== PF3D7_1149100.2 Uncharacterized protein in Plasmodium falciparum ==

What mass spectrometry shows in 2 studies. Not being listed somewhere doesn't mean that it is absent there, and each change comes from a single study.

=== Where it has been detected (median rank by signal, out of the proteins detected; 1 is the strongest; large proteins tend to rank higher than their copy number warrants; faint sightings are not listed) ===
- gametocytes	#1700 of 4300 (1 study)
- asexual blood stage (Plasmodium falciparum with Homo sapiens)	#3700 of 5900 (1 study)

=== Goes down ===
- GD1 knockout vs wild type, day 5 [Plasmodium falciparum gametocytes in cultured human red blood cells]: 2.8x (n=5)
- DPL deletion vs wild type, day 6 [Plasmodium falciparum IGP2 gametocytes in cultured human red blood cells]: 1.5x (n=4)